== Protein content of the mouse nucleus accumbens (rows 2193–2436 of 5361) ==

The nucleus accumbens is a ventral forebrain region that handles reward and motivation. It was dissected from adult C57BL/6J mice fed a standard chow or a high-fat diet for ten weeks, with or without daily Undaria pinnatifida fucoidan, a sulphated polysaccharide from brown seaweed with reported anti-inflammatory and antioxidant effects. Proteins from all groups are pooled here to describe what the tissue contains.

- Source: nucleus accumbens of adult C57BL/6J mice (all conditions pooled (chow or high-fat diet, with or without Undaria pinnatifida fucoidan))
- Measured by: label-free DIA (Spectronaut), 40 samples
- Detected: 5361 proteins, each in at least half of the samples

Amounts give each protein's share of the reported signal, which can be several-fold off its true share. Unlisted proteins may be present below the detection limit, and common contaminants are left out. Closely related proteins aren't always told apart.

symbol	accession	description	share (ppm)
Nt5m	Q8VCE6	5'(3')-deoxyribonucleotidase, mitochondrial	41
Gstt1	Q64471	Glutathione S-transferase theta-1	41
Kpna6	O35345	Importin subunit alpha-7	41
Ephx1	Q9D379	Epoxide hydrolase 1	41
Ranbp3	Q9CT10	Ran-binding protein 3	41
Ubr1	O70481	E3 ubiquitin-protein ligase UBR1	41
Cpox	P36552	Oxygen-dependent coproporphyrinogen-III oxidase, mitochondrial	41
Cdk16	Q04735	Cyclin-dependent kinase 16	41
Cpt1c	Q8BGD5	Palmitoyl thioesterase CPT1C	41
Trappc9	Q3U0M1	Trafficking protein particle complex subunit 9	41
Sec24b	Q80ZX0	Protein Sec24b	41
Tbc1d13	Q8R3D1	TBC1 domain family member 13	41
Sec23ip	G3X928	SEC23-interacting protein	41
Gabrg2	P22723	Gamma-aminobutyric acid receptor subunit gamma-2	41
Ptcd3	Q14C51	Small ribosomal subunit protein mS39	41
Hmgb3	O54879	High mobility group protein B3	41
Carmil2	Q3V3V9	Capping protein, Arp2/3 and myosin-I linker protein 2	40
Scamp3	O35609	Secretory carrier-associated membrane protein 3	40
Gak	Q99KY4	Cyclin-G-associated kinase	40
Anxa11	P97384	Annexin A11	40
Stk38l	Q7TSE6	Serine/threonine-protein kinase 38-like	40
Ric8a	Q3TIR3	Chaperone Ric-8A	40
Dnaja4	Q9JMC3	DnaJ homolog subfamily A member 4	40
Hnrnpc	Q9Z204	Heterogeneous nuclear ribonucleoproteins C1/C2	40
Lsm8	Q6ZWM4	U6 snRNA-associated Sm-like protein LSm8	40
Nipsnap3b	Q9CQE1	Protein NipSnap homolog 3B	40
Trappc2l	Q9JME7	Trafficking protein particle complex subunit 2-like protein	40
Srrt	Q99MR6	Serrate RNA effector molecule homolog	40
Sirt5	Q8K2C6	NAD-dependent protein deacylase sirtuin-5, mitochondrial	40
Ccny	Q8BGU5	Cyclin-Y	40
Enah	E9QKR1	Protein enabled homolog	40
Ndufb9	Q9CQJ8	NADH dehydrogenase [ubiquinone] 1 beta subcomplex subunit 9	40
Akt1s1	Q9D1F4	Proline-rich AKT1 substrate 1	40
Nefh	P19246	Neurofilament heavy polypeptide	40
Afdn	Q9QZQ1	Afadin	40
Shfl	Q8CAK3	Shiftless antiviral inhibitor of ribosomal frameshifting protein homolog	40
Scn3b	Q8BHK2	Sodium channel regulatory subunit beta-3	40
Map7d1	A2AJI0	MAP7 domain-containing protein 1	40
Ndufs2	Q91WD5	NADH dehydrogenase [ubiquinone] iron-sulfur protein 2, mitochondrial	40
Washc5	Q8C2E7	WASH complex subunit 5	40
Ppp1r9a	H3BJD0	Protein Ppp1r9a	40
Trappc10	Q3TLI0	Trafficking protein particle complex subunit 10	40
Smad2	Q62432	Mothers against decapentaplegic homolog 2	40
Edc4	G5E896	Enhancer of mRNA decapping 4, isoform CRA_b	40
Exoc1	Q6P1Y9	Exocyst complex component 1	40
Ssbp1	Q8R2K3	Single-stranded DNA-binding protein	40
Uckl1	Q91YL3	Uridine-cytidine kinase-like 1	40
Cox5b	P19536	Cytochrome c oxidase subunit 5B, mitochondrial	40
Larp1	Q6ZQ58	La-related protein 1	39
Pdxdc1	Q99K01	Pyridoxal-dependent decarboxylase domain-containing protein 1	39
Pde4a	O89084	3',5'-cyclic-AMP phosphodiesterase 4A	39
Rabep1	O35551	Rab GTPase-binding effector protein 1	39
Capn5	O08688	Calpain-5	39
Fam171a2	A2A699	Protein FAM171A2	39
Abce1	P61222	ATP-binding cassette sub-family E member 1	39
Mrpl44	Q9CY73	Large ribosomal subunit protein mL44	39
Slc44a2	Q8BY89	Choline transporter-like protein 2	39
Ap3s2	Q8BSZ2	AP-3 complex subunit sigma-2	39
Oplah	Q8K010	5-oxoprolinase	39
F8a1	Q00558	40-kDa huntingtin-associated protein	39
Dcun1d1	Q9QZ73	DCN1-like protein 1	39
Agap2	Q3UHD9	Arf-GAP with GTPase, ANK repeat and PH domain-containing protein 2	39
Ndufb10	Q9DCS9	NADH dehydrogenase [ubiquinone] 1 beta subcomplex subunit 10	39
Btf3l4	Q9CQH7	Transcription factor BTF3 homolog 4	39
Mink1	Q9JM52	Misshapen-like kinase 1	39
Gfod1	Q3UHD2	Glucose-fructose oxidoreductase domain-containing protein 1	39
Sarm1	Q6PDS3	NAD(+) hydrolase SARM1	39
Dab2ip	Q3UHC7	Disabled homolog 2-interacting protein	39
Esyt1	Q3U7R1	Extended synaptotagmin-1	39
Nrdc	Q8BHG1	Nardilysin	39
Asl	Q91YI0	Argininosuccinate lyase	39
Gipc1	Q9Z0G0	PDZ domain-containing protein GIPC1	39
Hook3	Q8BUK6	Protein Hook homolog 3	39
Acox1	Q9R0H0	Peroxisomal acyl-coenzyme A oxidase 1	39
Serpina3k	P07759	Serine protease inhibitor A3K	39
Lclat1	Q3UN02	Lysocardiolipin acyltransferase 1	39
Cluh	Q5SW19	Clustered mitochondria protein homolog	39
Msn	P26041	Moesin	39
Ipo11	Q8K2V6	Importin-11	39
Coq9	Q8K1Z0	Ubiquinone biosynthesis protein COQ9, mitochondrial	39
Rnf123	Q5XPI3	E3 ubiquitin-protein ligase RNF123	39
Ist1	Q9CX00	IST1 homolog	38
Uchl5	Q9WUP7	Ubiquitin carboxyl-terminal hydrolase isozyme L5	38
Slc7a14	Q8BXR1	Solute carrier family 7 member 14	38
Syt3	G3X9Y1	Synaptotagmin III, isoform CRA_a	38
Bcs1l	Q9CZP5	Mitochondrial chaperone BCS1	38
Usp11	Q99K46	Ubiquitin carboxyl-terminal hydrolase 11	38
Tmem33	Q9CR67	Transmembrane protein 33	38
Lztfl1	Q9JHQ5	Leucine zipper transcription factor-like protein 1	38
Celf1	P28659	CUGBP Elav-like family member 1	38
Ttc39c	Q8VE09	Tetratricopeptide repeat protein 39C	38
Adprs	Q8CG72	ADP-ribosylhydrolase ARH3	38
Phaf1	Q922R1	Phagosome assembly factor 1	38
Eps15	P42567	Epidermal growth factor receptor substrate 15	38
Gcat	O88986	2-amino-3-ketobutyrate coenzyme A ligase, mitochondrial	38
Micos13	Q8R404	MICOS complex subunit MIC13	38
Dag1	Q62165	Dystroglycan 1	38
Agap1	Q8BXK8	Arf-GAP with GTPase, ANK repeat and PH domain-containing protein 1	38
Babam2	Q8K3W0	BRISC and BRCA1-A complex member 2	38
Trim32	Q8CH72	E3 ubiquitin-protein ligase TRIM32	38
Fn3k	Q9ER35	Fructosamine-3-kinase	38
Nedd4l	Q8CFI0	E3 ubiquitin-protein ligase NEDD4-like	38
Rwdd1	Q9CQK7	RWD domain-containing protein 1	38
Skic2	Q6NZR5	Superkiller complex protein 2	38
Pank4	Q80YV4	4'-phosphopantetheine phosphatase	38
Smarca2	Q6DIC0	SWI/SNF-related matrix-associated actin-dependent regulator of chromatin subfamily A member 2	38
Maob	Q8BW75	Amine oxidase [flavin-containing] B	38
Comtd1	Q8BIG7	Catechol O-methyltransferase domain-containing protein 1	38
Stx16	Q8BVI5	Syntaxin-16	38
Ampd3	O08739	AMP deaminase 3	38
Rpl17	Q9CPR4	Large ribosomal subunit protein uL22	38
Reps2	Q80XA6	RalBP1-associated Eps domain-containing protein 2	38
Gpt	Q8QZR5	Alanine aminotransferase 1	38
Faah	O08914	Fatty-acid amide hydrolase 1	38
Rpn1	Q91YQ5	Dolichyl-diphosphooligosaccharide--protein glycosyltransferase subunit 1	38
Srpk2	O54781	SRSF protein kinase 2	37
Myef2	Q8C854	Myelin expression factor 2	37
Gfer	P56213	FAD-linked sulfhydryl oxidase ALR	37
Rpl9	P51410	Large ribosomal subunit protein uL6	37
Ctps1	P70698	CTP synthase 1	37
Arfgef1	G3X9K3	Brefeldin A-inhibited guanine nucleotide-exchange protein 1	37
Efnb2	P52800	Ephrin-B2	37
Hdac1	O09106	Histone deacetylase 1	37
Fam162a	Q9D6U8	Protein FAM162A	37
Supv3l1	Q80YD1	ATP-dependent RNA helicase SUPV3L1, mitochondrial	37
Csad	Q9DBE0	Cysteine sulfinic acid decarboxylase	37
Ttyh3	Q6P5F7	Protein tweety homolog 3	37
Tbrg4	Q91YM4	FAST kinase domain-containing protein 4	37
Fmn2	Q9JL04	Formin-2	37
Srp68	Q8BMA6	Signal recognition particle subunit SRP68	37
Cnot1	Q6ZQ08	CCR4-NOT transcription complex subunit 1	37
Abcf3	Q8K268	ATP-binding cassette sub-family F member 3	37
Dek	Q7TNV0	Protein DEK	37
Srp72	F8VQC1	Signal recognition particle subunit SRP72	37
Inpp5j	P59644	Phosphatidylinositol 4,5-bisphosphate 5-phosphatase A	37
Spryd4	Q91WK1	SPRY domain-containing protein 4	37
Eif3k	Q9DBZ5	Eukaryotic translation initiation factor 3 subunit K	37
Rps19	Q9CZX8	Small ribosomal subunit protein eS19	37
Syt7	Q9R0N7	Synaptotagmin-7	37
Acot2	Q9QYR9	Acyl-coenzyme A thioesterase 2, mitochondrial	37
Tacc1	Q6Y685	Transforming acidic coiled-coil-containing protein 1	37
Kcnj10	Q9JM63	ATP-sensitive inward rectifier potassium channel 10	37
Ero1a	Q8R180	ERO1-like protein alpha	37
Hnrnpl	Q8R081	Heterogeneous nuclear ribonucleoprotein L	37
Dgkh	D3YXJ0	Diacylglycerol kinase eta	36
Ndufa9	Q9DC69	NADH dehydrogenase [ubiquinone] 1 alpha subcomplex subunit 9, mitochondrial	36
Coq10a	E9Q3H6	Protein Coq10a	36
F3	P20352	Tissue factor	36
Mrps23	Q8VE22	Small ribosomal subunit protein mS23	36
Agfg2	Q80WC7	Arf-GAP domain and FG repeat-containing protein 2	36
Stoml2	Q99JB2	Stomatin-like protein 2, mitochondrial	36
Rnf31	Q924T7	E3 ubiquitin-protein ligase RNF31	36
Gpcpd1	Q8C0L9	Glycerophosphocholine phosphodiesterase GPCPD1	36
Erc1	Q99MI1	ELKS/Rab6-interacting/CAST family member 1	36
Hace1	Q3U0D9	E3 ubiquitin-protein ligase HACE1	36
Rpl28	P41105	Large ribosomal subunit protein eL28	36
Rpl12	P35979	Large ribosomal subunit protein uL11	36
Ftl1	P29391	Ferritin light chain 1	36
Plppr1	Q8BFZ2	Phospholipid phosphatase-related protein type 1	36
Ndufaf5	A2APY7	Arginine-hydroxylase NDUFAF5, mitochondrial	36
Gba2	Q69ZF3	Non-lysosomal glucosylceramidase	36
Rps23	P62267	Small ribosomal subunit protein uS12	36
Tango2	P54797	Transport and Golgi organization 2 homolog	36
Sf1	D3YZC9	Splicing factor 1	36
Macrod2	Q3UYG8	ADP-ribose glycohydrolase MACROD2	36
Czib	Q8BHG2	CXXC motif containing zinc binding protein	36
Slc18a2	Q8BRU6	Synaptic vesicular amine transporter	36
Usp10	P52479	Ubiquitin carboxyl-terminal hydrolase 10	36
Rab9a	Q9R0M6	Ras-related protein Rab-9A	36
Sars2	Q9JJL8	Serine--tRNA ligase, mitochondrial	36
Arl2	Q9D0J4	ADP-ribosylation factor-like protein 2	36
Gng3	P63216	Guanine nucleotide-binding protein G(I)/G(S)/G(O) subunit gamma-3	36
Arhgap12	Q8C0D4	Rho GTPase-activating protein 12	36
Prmt8	Q6PAK3	Protein arginine N-methyltransferase 8	36
Yars2	Q8BYL4	Tyrosine--tRNA ligase, mitochondrial	36
Gcsh	Q91WK5	Glycine cleavage system H protein, mitochondrial	36
Cpt2	P52825	Carnitine O-palmitoyltransferase 2, mitochondrial	36
Ppp1r9b	Q6R891	Neurabin-2	36
Vps26c	O35075	Vacuolar protein sorting-associated protein 26C	36
Sh2d5	A2AM67	SH2 domain-containing protein 5	36
Cntn4	Q69Z26	Contactin-4	36
Cfdp1	O88271	Craniofacial development protein 1	36
Ano4	Q8C5H1	Anoctamin-4	36
Xpo5	Q924C1	Exportin-5	36
Ears2	Q9CXJ1	Nondiscriminating glutamyl-tRNA synthetase EARS2, mitochondrial	36
Ddhd2	Q80Y98	Triacylglycerol hydrolase DDHD2	36
Ppp4r4	Q8C0Y0	Serine/threonine-protein phosphatase 4 regulatory subunit 4	36
Cpne2	P59108	Copine-2	36
Clint1	Q5SUH6	Clathrin interactor 1	36
Sbds	P70122	Ribosome maturation protein SBDS	36
Eml1	Q05BC3	Echinoderm microtubule-associated protein-like 1	35
As3mt	Q91WU5	Arsenite methyltransferase	35
Epha7	Q61772	Ephrin type-A receptor 7	35
Fam169a	Q5XG69	Soluble lamin-associated protein of 75 kDa	35
Olfm1	O88998	Noelin	35
Scyl2	Q8CFE4	SCY1-like protein 2	35
Cpt1a	P97742	Carnitine O-palmitoyltransferase 1, liver isoform	35
Scn1b	P97952	Sodium channel regulatory subunit beta-1	35
Zfyve1	Q810J8	Zinc finger FYVE domain-containing protein 1	35
Chd3	B1AR17	Protein Chd3	35
Mpc2	Q9D023	Mitochondrial pyruvate carrier 2	35
Prnp	P04925	Major prion protein	35
Naa15	G3X8Y3	N-alpha-acetyltransferase 15, NatA auxiliary subunit	35
Rps26	P62855	Small ribosomal subunit protein eS26	35
Dst	S4R1P5	Dystonin	35
Ttbk1	Q6PCN3	Tau-tubulin kinase 1	35
Ptprg	F8VQD7	Receptor-type tyrosine-protein phosphatase gamma	35
Cul4b	A2A432	Cullin-4B	35
Hspbp1	Q99P31	Hsp70-binding protein 1	35
Mtmr9	Q9Z2D0	Myotubularin-related protein 9	35
Taok1	Q5F2E8	Serine/threonine-protein kinase TAO1	35
Palm2Akap2	F7AA26	Protein Palm2Akap2	35
Gprin3	Q8BWS5	G protein-regulated inducer of neurite outgrowth 3	35
Cbl	P22682	E3 ubiquitin-protein ligase CBL	35
Ppp1r13b	Q62415	Apoptosis-stimulating of p53 protein 1	35
Cds2	Q99L43	Phosphatidate cytidylyltransferase 2	35
Cacna2d3	Q9Z1L5	Voltage-dependent calcium channel subunit alpha-2/delta-3	35
Stk11	Q9WTK7	Serine/threonine-protein kinase STK11	35
Sf3b1	Q99NB9	Splicing factor 3B subunit 1	35
Nlgn1	Q99K10	Neuroligin-1	35
Chn2	Q3V2R3	Beta-chimaerin	35
Chmp5	Q9D7S9	Charged multivesicular body protein 5	35
Specc1	Q5SXY1	Cytospin-B	35
Tesc	Q9JKL5	Calcineurin B homologous protein 3	35
C3	P01027	Complement C3	35
Snrpd2	P62317	Small nuclear ribonucleoprotein Sm D2	35
Rangap1	P46061	Ran GTPase-activating protein 1	35
Vps18	Q8R307	Vacuolar protein sorting-associated protein 18 homolog	35
Timm13	P62075	Mitochondrial import inner membrane translocase subunit Tim13	35
Prodh	Q9WU79	Proline dehydrogenase 1, mitochondrial	35
Rab30	Q923S9	Ras-related protein Rab-30	35
Akap10	O88845	A-kinase anchor protein 10, mitochondrial	35
Rpl18a	P62717	Large ribosomal subunit protein eL20	34
Abhd17b	Q7M759	Alpha/beta hydrolase domain-containing protein 17B	34
Dpp8	Q80YA7	Dipeptidyl peptidase 8	34
Gria3	Q9Z2W9	Glutamate receptor 3	34
Rps17	P63276	Small ribosomal subunit protein eS17	34
Retreg2	Q6NS82	Reticulophagy regulator 2	34
Gm15800	E9Q2E4	Protein Gm15800	34
Tmed9	Q99KF1	Transmembrane emp24 domain-containing protein 9	34
Qki	Q9QYS9	KH domain-containing RNA-binding protein QKI	34
Hcn2	O88703	Potassium/sodium hyperpolarization-activated cyclic nucleotide-gated channel 2	34
Pars2	Q8CFI5	Probable proline--tRNA ligase, mitochondrial	34
Abhd6	Q8R2Y0	Monoacylglycerol lipase ABHD6	34